**STX5, Syntaxin 5, Sus scrofa [A0A4X1VMS1]**

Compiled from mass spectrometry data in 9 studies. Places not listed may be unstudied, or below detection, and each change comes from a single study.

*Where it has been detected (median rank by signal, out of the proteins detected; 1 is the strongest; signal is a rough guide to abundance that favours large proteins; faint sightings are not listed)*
pancreas  rank 1400 of 6500 (2 studies, 1400 to 1500)
anterior pituitary cells  rank 1800 of 6400 (1 study)
pancreatic ductal organoids  rank 2800 of 8300 (1 study)
granulosa cells  rank 2800 of 4300 (1 study)
liver  rank 3300 of 5600 (1 study)
right atrium  rank 3400 of 5200 (1 study)
left atrium  rank 3600 of 5200 (1 study)
lung  rank 4200 of 6100 (1 study)

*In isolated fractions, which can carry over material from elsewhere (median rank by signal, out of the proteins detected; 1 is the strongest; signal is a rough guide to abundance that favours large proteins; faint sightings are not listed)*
gastric parietal cells, stimulation-associated vesicles  rank 660 of 2400 (1 study)